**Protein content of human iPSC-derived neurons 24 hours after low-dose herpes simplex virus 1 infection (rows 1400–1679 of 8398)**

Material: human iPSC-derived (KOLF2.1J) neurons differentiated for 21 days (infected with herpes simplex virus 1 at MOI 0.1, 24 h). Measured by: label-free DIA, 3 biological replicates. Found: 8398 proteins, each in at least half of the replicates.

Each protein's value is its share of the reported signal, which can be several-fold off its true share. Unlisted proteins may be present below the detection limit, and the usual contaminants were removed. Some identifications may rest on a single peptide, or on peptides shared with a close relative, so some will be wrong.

Rank	Gene name	Protein id	Organism	Abundance (ppm)
1400	EIF2S2	P20042	Homo sapiens	84
1401	KIF13A/KIF13B	Q9H1H9	Homo sapiens	84
1402	DHRS7	Q9Y394	Homo sapiens	83
1403	MICAL1	Q8TDZ2	Homo sapiens	83
1404	CNTNAP1	P78357	Homo sapiens	83
1405	MSMO1	Q15800	Homo sapiens	83
1406	EEF1E1	O43324	Homo sapiens	83
1407	LUC7L3	O95232	Homo sapiens	83
1408	DCTN2	Q13561	Homo sapiens	83
1409	UFM1	P61960	Homo sapiens	83
1410	PMVK	Q15126	Homo sapiens	83
1411	MTHFD1L	Q6UB35	Homo sapiens	83
1412	RBM14	Q96PK6	Homo sapiens	83
1413	SEC24C	P53992	Homo sapiens	83
1414	CPSF6	Q16630	Homo sapiens	83
1415	HDAC6	Q9UBN7	Homo sapiens	83
1416	NOVA2	Q9UNW9	Homo sapiens	82
1417	OSTC	Q9NRP0	Homo sapiens	82
1418	GPAA1	O43292	Homo sapiens	82
1419	COPS6	Q7L5N1	Homo sapiens	82
1420	ATP6V0D2	Q8N8Y2	Homo sapiens	82
1421	TFAM	Q00059	Homo sapiens	82
1422	RAB3GAP2	Q9H2M9	Homo sapiens	82
1423	PTPRS	Q13332	Homo sapiens	82
1424	NLN	Q9BYT8	Homo sapiens	82
1425	GAP43	P17677	Homo sapiens	82
1426	ACAD8	Q9UKU7	Homo sapiens	82
1427	MSI1	O43347	Homo sapiens	82
1428	EPHB2	P29323	Homo sapiens	82
1429	PPP1CC	P36873	Homo sapiens	81
1430	PUF60	Q9UHX1	Homo sapiens	81
1431	CALB1	P05937	Homo sapiens	81
1432	UBE3A	Q05086	Homo sapiens	81
1433	UBE2K	P61086	Homo sapiens	81
1434	DKC1	O60832	Homo sapiens	81
1435	DNAJC6	O75061	Homo sapiens	81
1436	FUCA1	P04066	Homo sapiens	81
1437	EIF3K	Q9UBQ5	Homo sapiens	81
1438	MVK	Q03426	Homo sapiens	80
1439	DLG3	Q92796	Homo sapiens	80
1440	TM9SF2	Q99805	Homo sapiens	80
1441	KIF3A	Q9Y496	Homo sapiens	80
1442	EXOC3	O60645	Homo sapiens	80
1443	GAR1	Q9NY12	Homo sapiens	80
1444	CYB5B	O43169	Homo sapiens	80
1445	LMAN1	P49257	Homo sapiens	80
1446	NASP	P49321	Homo sapiens	80
1447	SCP2	P22307	Homo sapiens	80
1448	NEO1	Q92859	Homo sapiens	79
1449	NRXN2	Q9P2S2	Homo sapiens	79
1450	PDCD6	O75340	Homo sapiens	79
1451	LIN7C	Q9NUP9	Homo sapiens	79
1452	ONECUT2/ONECUT3/ONECUT1	O95948	Homo sapiens	79
1453	GRB2	P62993	Homo sapiens	79
1454	ATP5F1E/ATP5F1EP2	P56381	Homo sapiens	79
1455	MAN2C1	Q9NTJ4	Homo sapiens	79
1456	INPP4A	Q96PE3	Homo sapiens	79
1457	EIF1AX/EIF1AY	P47813	Homo sapiens	79
1458	CORO2A	Q92828	Homo sapiens	79
1459	COPS5	Q92905	Homo sapiens	79
1460	gB	P06436	Human herpesvirus 1	79
1461	MPST	P25325	Homo sapiens	79
1462	DNAJB11	Q9UBS4	Homo sapiens	79
1463	IFT27	Q9BW83	Homo sapiens	79
1464	SNX18	Q96RF0	Homo sapiens	78
1465	GABARAP/GABARAPL2/GABARAPL1	O95166	Homo sapiens	78
1466	XPO5	Q9HAV4	Homo sapiens	78
1467	TRIM23	P36406	Homo sapiens	78
1468	VAC14	Q08AM6	Homo sapiens	78
1469	NPLOC4	Q8TAT6	Homo sapiens	78
1470	PTP4A2	Q12974	Homo sapiens	78
1471	USP10	Q14694	Homo sapiens	78
1472	AARSD1	Q9BTE6	Homo sapiens	78
1473	HSPA6/HSPA7	P17066	Homo sapiens	78
1474	RAB23	Q9ULC3	Homo sapiens	78
1475	TPP2	P29144	Homo sapiens	78
1476	RANBP6	O60518	Homo sapiens	78
1477	ZNF512	Q96ME7	Homo sapiens	78
1478	LRRC4B	Q9NT99	Homo sapiens	77
1479	THYN1	Q9P016	Homo sapiens	77
1480	STRIP1	Q5VSL9	Homo sapiens	77
1481	SORD	Q00796	Homo sapiens	77
1482	RET	P07949	Homo sapiens	77
1483	TSG101	Q99816	Homo sapiens	77
1484	MACF1	Q9UPN3	Homo sapiens	77
1485	TM7SF2	O76062	Homo sapiens	77
1486	REM2	Q8IYK8	Homo sapiens	77
1487	RNMT	O43148	Homo sapiens	77
1488	MAGED2	Q9UNF1	Homo sapiens	77
1489	TSN	Q15631	Homo sapiens	76
1490	TFCP2/UBP1	Q12800	Homo sapiens	76
1491	DDX19A/DDX19B	Q9NUU7	Homo sapiens	76
1492	SHOC2	Q9UQ13	Homo sapiens	76
1493	ABHD12	Q8N2K0	Homo sapiens	76
1494	AIDA	Q96BJ3	Homo sapiens	76
1495	SFMBT1	Q9UHJ3	Homo sapiens	76
1496	TEX10	Q9NXF1	Homo sapiens	76
1497	MAT2A	P31153	Homo sapiens	76
1498	MPC2	O95563	Homo sapiens	76
1499	HIBCH	Q6NVY1	Homo sapiens	76
1500	CCDC124	Q96CT7	Homo sapiens	76
1501	ACTL6B	O94805	Homo sapiens	76
1502	CDC42BPB	Q9Y5S2	Homo sapiens	76
1503	CPSF7	Q8N684	Homo sapiens	76
1504	PLPBP	O94903	Homo sapiens	76
1505	EMC1	Q8N766	Homo sapiens	76
1506	POLDIP2	Q9Y2S7	Homo sapiens	76
1507	CBX1	P83916	Homo sapiens	75
1508	FARP1	Q9Y4F1	Homo sapiens	75
1509	XPO7	Q9UIA9	Homo sapiens	75
1510	BCAM	P50895	Homo sapiens	75
1511	ELOC	Q15369	Homo sapiens	75
1512	CRAT	P43155	Homo sapiens	75
1513	DAAM1	Q9Y4D1	Homo sapiens	75
1514	RRM1	P23921	Homo sapiens	75
1515	DARS2	Q6PI48	Homo sapiens	75
1516	KCTD16/KCTD12	Q68DU8	Homo sapiens	75
1517	NDUFB4	O95168	Homo sapiens	75
1518	AFAP1	Q8N556	Homo sapiens	75
1519	IST1	P53990	Homo sapiens	75
1520	DDX21	Q9NR30	Homo sapiens	75
1521	PDE6D	O43924	Homo sapiens	75
1522	CUTA	O60888	Homo sapiens	75
1523	REEP2	Q9BRK0	Homo sapiens	75
1524	IDI1	Q13907	Homo sapiens	75
1525	DCTN3	O75935	Homo sapiens	75
1526	ESYT1	Q9BSJ8	Homo sapiens	75
1527	SYNGR1	O43759	Homo sapiens	75
1528	MRPL17	Q9NRX2	Homo sapiens	75
1529	LAP3	P28838	Homo sapiens	74
1530	NUP93	Q8N1F7	Homo sapiens	74
1531	TRIM71	Q2Q1W2	Homo sapiens	74
1532	GGPS1	O95749	Homo sapiens	74
1533	NDUFA2	O43678	Homo sapiens	74
1534	MEAK7	Q6P9B6	Homo sapiens	74
1535	NRBP1	Q9UHY1	Homo sapiens	74
1536	THOC3	Q96J01	Homo sapiens	74
1537	SF3B6	Q9Y3B4	Homo sapiens	74
1538	PMPCA	Q10713	Homo sapiens	74
1539	RAB5B	P61020	Homo sapiens	74
1540	CASTOR2	A6NHX0	Homo sapiens	74
1541	MTCL3	Q5TF21	Homo sapiens	74
1542	SCAF8	Q9UPN6	Homo sapiens	73
1543	SNRNP40	Q96DI7	Homo sapiens	73
1544	SH3PXD2B	A1X283	Homo sapiens	73
1545	RBM12B	Q8IXT5	Homo sapiens	73
1546	NOLC1	Q14978	Homo sapiens	73
1547	EXOC2	Q96KP1	Homo sapiens	73
1548	ATCAY	Q86WG3	Homo sapiens	73
1549	SCFD1	Q8WVM8	Homo sapiens	73
1550	TBC1D24	Q9ULP9	Homo sapiens	73
1551	ACP2	P11117	Homo sapiens	73
1552	ATP1A1	P05023	Homo sapiens	73
1553	NDUFS5	O43920	Homo sapiens	73
1554	SRI	P30626	Homo sapiens	73
1555	AGPS	O00116	Homo sapiens	73
1556	MRPS17	Q9Y2R5	Homo sapiens	73
1557	AFDN	P55196	Homo sapiens	73
1558	HPCAL1	P37235	Homo sapiens	73
1559	FNBP1L	Q5T0N5	Homo sapiens	73
1560	CHORDC1	Q9UHD1	Homo sapiens	72
1561	MESD	Q14696	Homo sapiens	72
1562	gE	Q703F0	Human herpesvirus 1	72
1563	FGD4	Q96M96	Homo sapiens	72
1564	SIRT2	Q8IXJ6	Homo sapiens	72
1565	MRPL58	Q14197	Homo sapiens	72
1566	UBA3	Q8TBC4	Homo sapiens	72
1567	PPP1R18	Q6NYC8	Homo sapiens	72
1568	HARS2	P49590	Homo sapiens	72
1569	MAIP1	Q8WWC4	Homo sapiens	72
1570	PPM1E	Q8WY54	Homo sapiens	72
1571	PPM1A/PPM1B	P35813	Homo sapiens	72
1572	SEC24A	O95486	Homo sapiens	72
1573	MCM5	P33992	Homo sapiens	72
1574	RPLP1	P05386	Homo sapiens	72
1575	DNAJB1	P25685	Homo sapiens	72
1576	MRPL11	Q9Y3B7	Homo sapiens	71
1577	EIF3I	Q13347	Homo sapiens	71
1578	LGALS3BP	Q08380	Homo sapiens	71
1579	KATNAL1	Q9BW62	Homo sapiens	71
1580	KYAT3	Q6YP21	Homo sapiens	71
1581	RBBP9	O75884	Homo sapiens	71
1582	NECTIN1	Q15223	Homo sapiens	71
1583	EPM2AIP1	Q7L775	Homo sapiens	71
1584	ICP22	P04485	Human herpesvirus 1	71
1585	SF1	Q15637	Homo sapiens	71
1586	GNAI1	P63096	Homo sapiens	71
1587	CBLB	Q13191	Homo sapiens	71
1588	PCCB	P05166	Homo sapiens	71
1589	TTLL12	Q14166	Homo sapiens	71
1590	STK39	Q9UEW8	Homo sapiens	71
1591	BCAT2	O15382	Homo sapiens	71
1592	GSTA4	O15217	Homo sapiens	71
1593	NIPSNAP2	O75323	Homo sapiens	71
1594	ACTR10	Q9NZ32	Homo sapiens	71
1595	IPO4	Q8TEX9	Homo sapiens	71
1596	ZMPSTE24	O75844	Homo sapiens	71
1597	CAPN2	P17655	Homo sapiens	71
1598	CEPT1	Q9Y6K0	Homo sapiens	71
1599	BPGM	P07738	Homo sapiens	71
1600	PLEC	Q15149	Homo sapiens	71
1601	TBCD	Q9BTW9	Homo sapiens	70
1602	ISLR2	Q6UXK2	Homo sapiens	70
1603	SYNGR3	O43761	Homo sapiens	70
1604	CELF3/CELF4	Q5SZQ8	Homo sapiens	70
1605	PDXK	O00764	Homo sapiens	70
1606	ECI1	P42126	Homo sapiens	70
1607	SMARCC2	Q8TAQ2	Homo sapiens	70
1608	RAD23A/RAD23B	P54725	Homo sapiens	70
1609	ABHD16A	O95870	Homo sapiens	70
1610	RETREG3	Q86VR2	Homo sapiens	70
1611	ACYP1	P07311	Homo sapiens	70
1612	EIF2B5	Q13144	Homo sapiens	70
1613	NOMO3/NOMO2/NOMO1	P69849	Homo sapiens	70
1614	PITPNC1	Q9UKF7	Homo sapiens	69
1615	PPIL3	Q9H2H8	Homo sapiens	69
1616	HSPA4L	O95757	Homo sapiens	69
1617	KLC2	Q9H0B6	Homo sapiens	69
1618	TPD52L2	O43399	Homo sapiens	69
1619	NAT10	Q9H0A0	Homo sapiens	69
1620	MCP	P06491	Human herpesvirus 1	69
1621	PPM1B	O75688	Homo sapiens	69
1622	gM	P04288	Human herpesvirus 1	69
1623	GCDH	Q92947	Homo sapiens	69
1624	ACTN1	P12814	Homo sapiens	69
1625	EIF5B	O60841	Homo sapiens	69
1626	RAB12	Q6IQ22	Homo sapiens	69
1627	SNRPA	P09012	Homo sapiens	69
1628	HECTD4	Q9Y4D8	Homo sapiens	68
1629	CLPTM1	O96005	Homo sapiens	68
1630	ARHGEF7	Q14155	Homo sapiens	68
1631	CVC2	P10209	Human herpesvirus 1	68
1632	PTBP1	P26599	Homo sapiens	68
1633	ICP4	P08392	Human herpesvirus 1	68
1634	PGAM5	Q96HS1	Homo sapiens	68
1635	SEMA3C	Q99985	Homo sapiens	68
1636	DTYMK	P23919	Homo sapiens	68
1637	TMEM14C	Q9P0S9	Homo sapiens	68
1638	ABCE1	P61221	Homo sapiens	68
1639	ARRB1	P49407	Homo sapiens	68
1640	UBASH3B	Q8TF42	Homo sapiens	68
1641	PTGR1	Q14914	Homo sapiens	68
1642	LSAMP	Q13449	Homo sapiens	68
1643	RBM25	P49756	Homo sapiens	68
1644	UBR4	Q5T4S7	Homo sapiens	68
1645	PACSIN2	Q9UNF0	Homo sapiens	68
1646	ACSL1	P33121	Homo sapiens	68
1647	EPHX1	P07099	Homo sapiens	68
1648	CDH2	P19022	Homo sapiens	67
1649	MT-CO1	P00395	Homo sapiens	67
1650	CFAP20	Q9Y6A4	Homo sapiens	67
1651	ARR3	P36575	Homo sapiens	67
1652	ADGRG1	Q9Y653	Homo sapiens	67
1653	OSBP	P22059	Homo sapiens	67
1654	UBXN1	Q04323	Homo sapiens	67
1655	TES	Q9UGI8	Homo sapiens	67
1656	MINDY3	Q9H8M7	Homo sapiens	67
1657	HECW1	Q76N89	Homo sapiens	67
1658	ABI2/ABI1	Q9NYB9	Homo sapiens	67
1659	ME1	P48163	Homo sapiens	67
1660	SELENOH	Q8IZQ5	Homo sapiens	67
1661	RASA1	P20936	Homo sapiens	67
1662	ANXA6	P08133	Homo sapiens	67
1663	CNOT1	A5YKK6	Homo sapiens	67
1664	PELP1	Q8IZL8	Homo sapiens	67
1665	NTPCR	Q9BSD7	Homo sapiens	67
1666	GRIPAP1	Q4V328	Homo sapiens	67
1667	COX7C	P15954	Homo sapiens	67
1668	PITPNA	Q00169	Homo sapiens	67
1669	ALDH9A1	P49189	Homo sapiens	67
1670	NIF3L1	Q9GZT8	Homo sapiens	67
1671	ACOT1/ACOT2	Q86TX2	Homo sapiens	67
1672	GAMT	Q14353	Homo sapiens	66
1673	SESTD1	Q86VW0	Homo sapiens	66
1674	PMPCB	O75439	Homo sapiens	66
1675	CPT2	P23786	Homo sapiens	66
1676	USP24	Q9UPU5	Homo sapiens	66
1677	PDK1	Q15118	Homo sapiens	66
1678	SEPHS1	P49903	Homo sapiens	66
1679	PPOX	P50336	Homo sapiens	66